== Saccharomyces cerevisiae ARG4 (Argininosuccinate lyase) [P04076] ==

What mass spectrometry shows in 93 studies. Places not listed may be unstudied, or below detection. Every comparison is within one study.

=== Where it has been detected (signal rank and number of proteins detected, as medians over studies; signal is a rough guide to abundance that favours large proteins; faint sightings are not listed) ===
* cultured cells — no. 320 of 2900 (84 studies, middle half 210 to 590)
* meiotic cells — no. 440 of 2600 (1 study)
* colonies — no. 560 of 2500 (1 study)
* yeast bread (Triticum aestivum with Saccharomyces cerevisiae) — no. 820 of 1400 (1 study)

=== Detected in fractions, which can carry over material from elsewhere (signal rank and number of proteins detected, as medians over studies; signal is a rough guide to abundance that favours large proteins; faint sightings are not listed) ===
* cultured cells, cytosol — no. 330 of 2600 (1 study)
* cultured cells, soluble fraction — no. 450 of 2700 (3 studies, 340 to 490)
* cultured cells, chromatin — no. 860 of 4300 (2 studies, 580 to 1100)
* cultured cells, mitochondria — no. 870 of 3300 (2 studies, 560 to 1200)

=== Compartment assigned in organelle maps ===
* cytosol — yeast cells

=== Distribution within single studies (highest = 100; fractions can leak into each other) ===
* fractions of cultured cells: whole 100, ER membranes, Rtn1 immunoisolation 15, crude membranes 12, carbonate-washed membranes 8
* fractions of cultured cells: cytosol 100, 3,000 g pellet 25, 1,000 g pellet 22, 12,000 g pellet 20, down to 78,000 g pellet 5

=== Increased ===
* nitrogen limitation (C/N 30) vs carbon limitation [Saccharomyces cerevisiae chemostat cultures at dilution rate 0.2 per hour]: 1.9x (n=2)
* nitrogen limitation (C/N 50) vs carbon limitation [Saccharomyces cerevisiae chemostat cultures at dilution rate 0.2 per hour]: 2.1x (n=2)
* nitrogen limitation (C/N 115) vs carbon limitation [Saccharomyces cerevisiae chemostat cultures at dilution rate 0.2 per hour]: 1.9x (n=2)
* replicatively aged vs young cells, both in normal 2% dextrose [whole-cell extracts of Saccharomyces cerevisiae cells sorted by replicative age]: 3.7x (n=3)
* tryptophan-lacking vs tryptophan-containing medium, both in hydroxyurea [ymr1∆ inp53∆ mutant Saccharomyces cerevisiae cells]: 1.7x (n=3)
* 42 °C for 60 min vs 25 °C, Hsf1-depleted Msn2/4-deleted cells [Saccharomyces cerevisiae cells]: 2.2x (n=3)
* 37 °C for 60 min vs 25 °C, Hsf1-depleted Msn2/4-deleted cells [Saccharomyces cerevisiae cells]: 2.4x (n=3)
* Hsf1 depletion with Msn2/Msn4 deletion vs wild type, at 37 °C for 60 min [Saccharomyces cerevisiae cells]: 3.6x (n=3)
* Hsf1 depletion with Msn2/Msn4 deletion vs control strain, at 37 °C for 30 min [Saccharomyces cerevisiae anchor-away strain cells]: 2x (n=3)
* Hsf1 depletion with Msn2/Msn4 deletion vs control strain, at 42 °C for 30 min [Saccharomyces cerevisiae anchor-away strain cells]: 1.9x (n=3)
* 10 h vs 0 h in sporulation medium [diploid SK1 budding yeast cells]: 1.6x (n=3)
* pho81 deletion vs wild type, both under phosphate starvation [Saccharomyces cerevisiae W303-derived yeast cells]: 2.7x (n=3)
* atg13 pho81 double deletion vs wild type, both under phosphate starvation [Saccharomyces cerevisiae W303-derived yeast cells]: 2.5x (n=3)
* desiccated and rehydrated soluble fraction vs total lysate [clarified lysate of Saccharomyces cerevisiae BY4742 cells from log-phase culture]: 1.8x (n=3)
* 37 °C vs 23 °C in wild type [mitochondria isolated from Saccharomyces cerevisiae YPH499 cells]: 2.1x (n=4)

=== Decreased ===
* spe1 deletion vs wild type, both under 6 h nitrogen starvation [Saccharomyces cerevisiae BY4741 yeast cells]: 1.8x (n=4)
* strain YSy764 vs wild-type BY4741, both in SCG medium [Saccharomyces cerevisiae cells]: 1.7x (n=3)

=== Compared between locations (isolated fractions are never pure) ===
* Elo3-isolated ER membranes vs whole cell lysate [Saccharomyces cerevisiae cells expressing Elo3 bait grown in SCD complete medium]: 3.7x lower (n=3)
* Rtn1-isolated ER membranes vs whole cell lysate [Saccharomyces cerevisiae cells expressing Rtn1 bait grown in SCD complete medium]: 3.6x lower (n=3)